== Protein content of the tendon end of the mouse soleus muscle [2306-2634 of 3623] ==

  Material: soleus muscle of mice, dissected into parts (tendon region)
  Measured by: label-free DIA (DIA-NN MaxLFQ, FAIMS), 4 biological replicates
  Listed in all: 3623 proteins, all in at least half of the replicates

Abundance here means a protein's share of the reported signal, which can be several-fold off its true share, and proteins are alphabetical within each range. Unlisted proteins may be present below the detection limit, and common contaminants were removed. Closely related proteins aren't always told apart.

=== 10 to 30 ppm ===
symbol,protein name
Abcb1a,ATP-dependent translocase ABCB1
Abcf1,ATP-binding cassette sub-family F member 1
Abhd12,Lysophosphatidylserine lipase ABHD12
Abhd6,Monoacylglycerol lipase ABHD6
Acacb,Acetyl-CoA carboxylase 2
Acsf3,"Malonate--CoA ligase ACSF3, mitochondrial"
Acsl3,Fatty acid CoA ligase Acsl3
Acsl5,Long-chain-fatty-acid--CoA ligase 5
Acss3,"Acyl-CoA synthetase short-chain family member 3, mitochondrial"
Actl6a,Actin-like protein 6A
Adissp,Adipose-secreted signaling protein
Aga,N(4)-(beta-N-acetylglucosaminyl)-L-asparaginase
Ahcyl2,Putative adenosylhomocysteinase 3
Aldh16a1,Aldehyde dehydrogenase family 16 member A1
Aldh3a1,"Aldehyde dehydrogenase, dimeric NADP-preferring"
Ampd2,AMP deaminase 2
Ampd3,AMP deaminase 3
Ank3,Ankyrin-3
Arcn1,Coatomer subunit delta
Arf6,ADP-ribosylation factor 6
Arhgap17,Rho GTPase-activating protein 17
Arhgef12,Rho guanine nucleotide exchange factor 12
Arhgef6,Rho guanine nucleotide exchange factor 6
Arl3,ADP-ribosylation factor-like protein 3
Arsb,Arylsulfatase B
Atxn10,Ataxin-10
Babam1,BRISC and BRCA1-A complex member 1
Bag1,BAG family molecular chaperone regulator 1
Bcap29,B-cell receptor-associated protein 29
Bckdhb,"2-oxoisovalerate dehydrogenase subunit beta, mitochondrial"
Bclaf1,Bcl-2-associated transcription factor 1
Bnip3,BCL2/adenovirus E1B 19 kDa protein-interacting protein 3
Brcc3dc,Lys-63-specific deubiquitinase BRCC36-like
C1qc,Complement C1q subcomponent subunit C
C1s1,Complement C1s-1 subcomponent
C4bpa,C4b-binding protein
Carnmt1,Carnosine N-methyltransferase
Ccdc6,Coiled-coil domain-containing protein 6
Ccdc93,Coiled-coil domain-containing protein 93
Celf2,CUGBP Elav-like family member 2
Ciapin1,Anamorsin
Cisd3,"CDGSH iron-sulfur domain-containing protein 3, mitochondrial"
Ckap5,Cytoskeleton-associated protein 5
Clasp1,CLIP-associating protein 1
Clasp2,CLIP-associating protein 2
Clic5,Chloride intracellular channel protein 5
Clint1,Clathrin interactor 1
Cluh,Clustered mitochondria protein homolog
Cnot3,CCR4-NOT transcription complex subunit 3
Cnpy4,Protein canopy homolog 4
Cog7,Conserved oligomeric Golgi complex subunit 7
Commd10,COMM domain-containing protein 10
Commd4,COMM domain-containing protein 4
Commd9,COMM domain-containing protein 9
Cox6a1,"Cytochrome c oxidase subunit 6A1, mitochondrial"
Cpn1,Carboxypeptidase N catalytic chain
Cpt1a,"Carnitine O-palmitoyltransferase 1, liver isoform"
Creg1,Protein CREG1
Crispld2,Cysteine-rich secretory protein LCCL domain-containing 2
Crot,Peroxisomal carnitine O-octanoyltransferase
Crtap,Cartilage-associated protein
Cspg4,Chondroitin sulfate proteoglycan 4
Csrp1,Cysteine and glycine-rich protein 1
Ctnnbl1,Beta-catenin-like protein 1
Ctsa,Lysosomal protective protein
Ctsh,Pro-cathepsin H
D8Ertd738e,Leydig cell tumor 10 kDa protein homolog
Daam1,Disheveled-associated activator of morphogenesis 1
Daam2,Disheveled-associated activator of morphogenesis 2
Dap3,Small ribosomal subunit protein mS29
Dcaf8,DDB1- and CUL4-associated factor 8
Ddah1,"N(G),N(G)-dimethylarginine dimethylaminohydrolase 1"
Ddx19a,ATP-dependent RNA helicase DDX19A
Dennd10,DENN domain-containing protein 10
Dguok,"Deoxyguanosine kinase, mitochondrial"
Diablo,Diablo IAP-binding mitochondrial protein
Dkc1,H/ACA ribonucleoprotein complex subunit DKC1
Dmap1,DNA methyltransferase 1-associated protein 1
Dnah2,Dynein axonemal heavy chain 2
Edc4,Enhancer of mRNA-decapping protein 4
Efhd2,EF-hand domain-containing protein D2
Ehhadh,Peroxisomal bifunctional enzyme
Eif4a2,Eukaryotic initiation factor 4A-II
Endog,"Endonuclease G, mitochondrial"
Enoph1,Enolase-phosphatase E1
Epm2aip1,EPM2A-interacting protein 1
Erc1,ELKS/Rab6-interacting/CAST family member 1
Erlin2,Erlin-2
Etf1,Eukaryotic peptide chain release factor subunit 1
Etfrf1,Electron transfer flavoprotein regulatory factor 1
Evc2,Limbin
Exoc2,Exocyst complex component 2
Exoc6,Exocyst complex component 6
Exoc8,Exocyst complex component 8
Farp1,"FERM, ARHGEF and pleckstrin domain-containing protein 1"
Farsb,Phenylalanine--tRNA ligase beta subunit
Fbln2,Fibulin-2
Fbxo40,F-box only protein 40
Fdxr,"NADPH:adrenodoxin oxidoreductase, mitochondrial"
Fn3krp,Ketosamine-3-kinase
Fnta,Protein farnesyltransferase/geranylgeranyltransferase type-1 subunit alpha
Fxyd1,Phospholemman
Fyco1,FYVE and coiled-coil domain-containing protein 1
Gab1,GRB2-associated-binding protein 1
Gabarapl1,Gamma-aminobutyric acid receptor-associated protein-like 1
Ghitm,Growth hormone-inducible transmembrane protein
Git2,ARF GTPase-activating protein GIT2
Gna13,Guanine nucleotide-binding protein subunit alpha-13
Golga3,Golgin subfamily A member 3
Gpx7,Glutathione peroxidase 7
Grwd1,Glutamate-rich WD repeat-containing protein 1
Gsdmd,Gasdermin-D
Gtf2f1,General transcription factor IIF subunit 1
Gtf2i,General transcription factor II-I
Gtpbp1,GTP-binding protein 1
Gulp1,PTB domain-containing engulfment adapter protein 1
Hdac2,Histone deacetylase 2
Herc4,Probable E3 ubiquitin-protein ligase HERC4
Hexim1,Protein HEXIM1
Hint3,Adenosine 5'-monophosphoramidase HINT3
Hmcn2,Hemicentin-2
Hspa14,Heat shock 70 kDa protein 14
Igfbp5,Insulin-like growth factor-binding protein 5
Inpp1,Inositol polyphosphate 1-phosphatase
Inppl1,"Phosphatidylinositol 3,4,5-trisphosphate 5-phosphatase 2"
Ints1,Integrator complex subunit 1
Ipo5,Importin-5
Irf2bpl,Probable E3 ubiquitin-protein ligase IRF2BPL
Irgm1,Immunity-related GTPase family M protein 1
Itga2,Integrin alpha-2
Itga9,Integrin alpha-9
Itpr1,"Inositol 1,4,5-trisphosphate-gated calcium channel ITPR1"
Itpr2,"Inositol 1,4,5-trisphosphate-gated calcium channel ITPR2"
Itpr3,"Inositol 1,4,5-trisphosphate-gated calcium channel ITPR3"
Itsn2,Intersectin-2
Ivns1abp,Influenza virus NS1A-binding protein homolog
Jak1,Tyrosine-protein kinase JAK1
Jup,Junction plakoglobin
Kiaa0753,Protein moonraker
Klc2,Kinesin light chain 2
Ktn1,Kinectin
Lamtor2,Ragulator complex protein LAMTOR2
Lemd2,LEM domain-containing protein 2
Lgals9,Galectin-9
Lmod1,Leiomodin-1
Lnpep,Leucyl-cystinyl aminopeptidase
Lrba,Lipopolysaccharide-responsive and beige-like anchor protein
Lrrfip1,Leucine-rich repeat flightless-interacting protein 1
Luc7l2,Putative RNA-binding protein Luc7-like 2
Luc7l3,Luc7-like protein 3
Lyrm4,LYR motif-containing protein 4
Man1a1,"Mannosyl-oligosaccharide 1,2-alpha-mannosidase IA"
Map2k3,Dual specificity mitogen-activated protein kinase kinase 3
Map6,Microtubule-associated protein 6
Matr3,Matrin-3
Mecr,"Enoyl-[acyl-carrier-protein] reductase, mitochondrial"
Metap1,Methionine aminopeptidase 1
Mettl26,Methyltransferase-like 26
Mfn1,Mitofusin-1
Mindy1,Ubiquitin carboxyl-terminal hydrolase MINDY-1
Mmgt1,ER membrane protein complex subunit 5
Mob1b/Mob1a,MOB kinase activator 1B
Mob2,MOB kinase activator 2
Mpc1,Mitochondrial pyruvate carrier 1
Mpc2,Mitochondrial pyruvate carrier 2
Mpp1,55 kDa erythrocyte membrane protein
Mprip,Myosin phosphatase Rho-interacting protein
Mrpl17,Large ribosomal subunit protein bL17m
Mrpl24,Large ribosomal subunit protein uL24m
Mrpl30,Large ribosomal subunit protein uL30m
Mrpl43,Large ribosomal subunit protein mL43
Mrpl50,Large ribosomal subunit protein mL50
Mrpl55,Large ribosomal subunit protein mL55
Mrpl9,Large ribosomal subunit protein bL9m
Mrps2,Small ribosomal subunit protein uS2m
Mrps28,Small ribosomal subunit protein bS1m
Mrps7,Small ribosomal subunit protein uS7m
Mta2,Metastasis-associated protein MTA2
Mtnd5,NADH-ubiquinone oxidoreductase chain 5
Mtpap,"Poly(A) RNA polymerase, mitochondrial"
Mtx1,Metaxin-1
Mustn1,Musculoskeletal embryonic nuclear protein 1
Naa50,N-alpha-acetyltransferase 50
Nadk2,"NAD kinase 2, mitochondrial"
Nagk,N-acetyl-D-glucosamine kinase
Nans,N-acetylneuraminate-9-phosphate synthase
Nck1,SH2/SH3 adapter protein Nck1
Nek7,Serine/threonine-protein kinase Nek7
Nfasc,Neurofascin
Nfia,Nuclear factor 1 A-type
Nmi,N-myc-interactor
Npl,N-acetylneuraminate lyase
Nup214,Nuclear pore complex protein Nup214
Ogt,UDP-N-acetylglucosamine--peptide N-acetylglucosaminyltransferase 110 kDa subunit
Orm1,Alpha-1-acid glycoprotein 1
Osbpl9,Oxysterol-binding protein-related protein 9
Osgep,tRNA N6-adenosine threonylcarbamoyltransferase
P3h2,Prolyl 3-hydroxylase 2
P4ha2,Prolyl 4-hydroxylase subunit alpha-2
Paip1,Polyadenylate-binding protein-interacting protein 1
Pank4,4'-phosphopantetheine phosphatase
Papss2,Bifunctional 3'-phosphoadenosine 5'-phosphosulfate synthase 2
Pck1,"Phosphoenolpyruvate carboxykinase, cytosolic [GTP]"
Pck2,"Phosphoenolpyruvate carboxykinase [GTP], mitochondrial"
Pcp4l1,Purkinje cell protein 4-like protein 1
Pdgfra,Platelet-derived growth factor receptor alpha
Pfkl,"ATP-dependent 6-phosphofructokinase, liver type"
Phka1,"Phosphorylase b kinase regulatory subunit alpha, skeletal muscle isoform"
Pi16,Peptidase inhibitor 16
Pitpnb,Phosphatidylinositol transfer protein beta isoform
Pla2g4a,Cytosolic phospholipase A2
Plbd2,Putative phospholipase B-like 2
Pm20d2,Xaa-Arg dipeptidase
Pnn,Pinin
Poldip2,Polymerase delta-interacting protein 2
Ppfibp1,Liprin-beta-1
Ppil1,Peptidyl-prolyl cis-trans isomerase-like 1
Ppl,Periplakin
Ppm1a,Protein phosphatase 1A
Ppp1r3a,Protein phosphatase 1 regulatory subunit 3A
Ppp5c,Serine/threonine-protein phosphatase 5
Prkab2,5'-AMP-activated protein kinase subunit beta-2
Prkcb,Protein kinase C beta type
Prrc1,Protein PRRC1
Psmb6,Proteasome subunit beta type-6
Psmf1,Proteasome inhibitor PI31 subunit
Psph,Phosphoserine phosphatase
Ptcd3,Small ribosomal subunit protein mS39
Ptk2,Focal adhesion kinase 1
Ptpn12,Tyrosine-protein phosphatase non-receptor type 12
Ptrh2,"Peptidyl-tRNA hydrolase 2, mitochondrial"
Q6PIU9,Uncharacterized protein FLJ45252 homolog
Rab12,Ras-related protein Rab-12
Rab27b,Ras-related protein Rab-27B
Rab3gap1,Rab3 GTPase-activating protein catalytic subunit
Rab9a,Ras-related protein Rab-9A
Rbbp7,Histone-binding protein RBBP7
Reck,Reversion-inducing cysteine-rich protein with Kazal motifs
Reps1,RalBP1-associated Eps domain-containing protein 1
Rpa1,Replication protein A 70 kDa DNA-binding subunit
Rpa2,Replication protein A 32 kDa subunit
Rpia,Ribose-5-phosphate isomerase
Rpl13a,Large ribosomal subunit protein uL13
Rpl32,Large ribosomal subunit protein eL32
Rps28,Small ribosomal subunit protein eS28
Rras2,Ras-related protein R-Ras2
Rufy1,RUN and FYVE domain-containing protein 1
Rufy3,Protein RUFY3
Ruvbl2,RuvB-like 2
S100a9,Protein S100-A9
Scn4b,Sodium channel regulatory subunit beta-4
Sdf2,Stromal cell-derived factor 2
Sdf2l1,Stromal cell-derived factor 2-like protein 1
Sdhc,"Succinate dehydrogenase cytochrome b560 subunit, mitochondrial"
Sdr39u1,Epimerase family protein SDR39U1
Sec11a,Signal peptidase complex catalytic subunit SEC11A
Sec24a,Protein transport protein Sec24A
Selenoh,Selenoprotein H
Sephs2,"Selenide, water dikinase 2"
Septin4,Septin-4
Septin5,Septin-5
Setd3,Actin-histidine N-methyltransferase
Skt,Sickle tail protein
Slc16a1,Monocarboxylate transporter 1
Slc1a4,Neutral amino acid transporter A
Slc20a2,Sodium-dependent phosphate transporter 2
Slc41a3,Solute carrier family 41 member 3
Slc9a1,Sodium/hydrogen exchanger 1
Slk,STE20-like serine/threonine-protein kinase
Smarcd2,SWI/SNF-related matrix-associated actin-dependent regulator of chromatin subfamily D member 2
Smtn,Smoothelin
Snrnp40,U5 small nuclear ribonucleoprotein 40 kDa protein
Snrpd3,Small nuclear ribonucleoprotein Sm D3
Snx18,Sorting nexin-18
Snx27,Sorting nexin-27
Snx4,Sorting nexin-4
Spg7,Mitochondrial inner membrane m-AAA protease component paraplegin
Srp68,Signal recognition particle subunit SRP68
Srsf3,Serine/arginine-rich splicing factor 3
Srsf5,Serine/arginine-rich splicing factor 5
Srsf6,Serine/arginine-rich splicing factor 6
Stat5a/Stat5b,Signal transducer and activator of transcription 5A
Strip1,Striatin-interacting protein 1
Stx8,Syntaxin-8
Sumo3,Small ubiquitin-related modifier 3
Suox,"Sulfite oxidase, mitochondrial"
Supt16h,FACT complex subunit SPT16
Syap1,Synapse-associated protein 1
Syne3,Nesprin-3
Synj2bp,Synaptojanin-2-binding protein
Tapt1,Transmembrane anterior posterior transformation protein 1
Tars2,"Threonine--tRNA ligase, mitochondrial"
Tatdn1,Deoxyribonuclease TATDN1
Tbrg4,FAST kinase domain-containing protein 4
Tcof1,Treacle protein
Tfrc,Transferrin receptor protein 1
Tgfbr2,TGF-beta receptor type-2
Thtpa,Thiamine-triphosphatase
Tial1,Nucleolysin TIAR
Timm29,Mitochondrial import inner membrane translocase subunit Tim29
Tiprl,TIP41-like protein
Tmem119,Transmembrane protein 119
Tmlhe,"Trimethyllysine dioxygenase, mitochondrial"
Tmod2,Tropomodulin-2
Tmtc3,Protein O-mannosyl-transferase TMTC3
Tnnt2,"Troponin T, cardiac muscle"
Tnpo2,Transportin-2
Tomm34,Mitochondrial import receptor subunit TOM34
Tomm40l,Mitochondrial import receptor subunit TOM40B
Tor1b,Torsin-1B
Tppp,Tubulin polymerization-promoting protein
Tpsb2,Tryptase beta-2
Trim54,Tripartite motif-containing protein 54
Tsnax,Translin-associated protein X
Ttll12,Tubulin--tyrosine ligase-like protein 12
Uba3,NEDD8-activating enzyme E1 catalytic subunit
Ubac1,Ubiquitin-associated domain-containing protein 1
Ubap2l,Ubiquitin-associated protein 2-like
Ube2b,Ubiquitin-conjugating enzyme E2 B
Ube2v2,Ubiquitin-conjugating enzyme E2 variant 2
Ubr3,E3 ubiquitin-protein ligase UBR3
Ubr4,E3 ubiquitin-protein ligase UBR4
Ufl1,E3 UFM1-protein ligase 1
Ugt1a6,UDP-glucuronosyltransferase 1A6
Usp24,Ubiquitin carboxyl-terminal hydrolase 24
Yars2,"Tyrosine--tRNA ligase, mitochondrial"
Zc3h4,Zinc finger CCCH domain-containing protein 4
Zc3hc1,Zinc finger C3HC-type protein 1
Zfr,Zinc finger RNA-binding protein